# CNAG_02974, Voltage-dependent anion channel protein 2 in Cryptococcus neoformans [J9VHP1]

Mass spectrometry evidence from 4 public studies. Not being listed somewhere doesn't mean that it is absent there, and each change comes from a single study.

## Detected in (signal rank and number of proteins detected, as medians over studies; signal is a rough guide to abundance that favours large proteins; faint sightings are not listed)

* cultured cells: no. 13 of 2700 (3 studies, 7 to 20)

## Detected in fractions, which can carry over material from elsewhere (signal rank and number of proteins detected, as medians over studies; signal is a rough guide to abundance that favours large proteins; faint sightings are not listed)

* cultured cells, cytoplasm: no. 200 of 820 (1 study)

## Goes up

* Cryptococcus neoformans KN99 cells | DMEM at 37°C and 5% CO2 vs YPD at 30°C, wild type | 1.8× (n=4)